# I79_015459 Ubiquilin-2, Cricetulus griseus

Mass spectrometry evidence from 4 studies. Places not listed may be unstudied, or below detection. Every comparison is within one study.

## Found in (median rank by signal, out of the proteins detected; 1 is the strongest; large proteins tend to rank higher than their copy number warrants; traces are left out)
  CHO-K1 cells  rank 1300 of 4200 (2 studies, 1100 to 1500)
  CHO-K1GS cells  rank 2300 of 4700 (1 study)

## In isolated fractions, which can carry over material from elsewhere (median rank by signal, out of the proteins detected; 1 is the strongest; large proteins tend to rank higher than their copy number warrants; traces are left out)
  CHO cells, subcellular fractions pooled  rank 1100 of 4600 (1 study)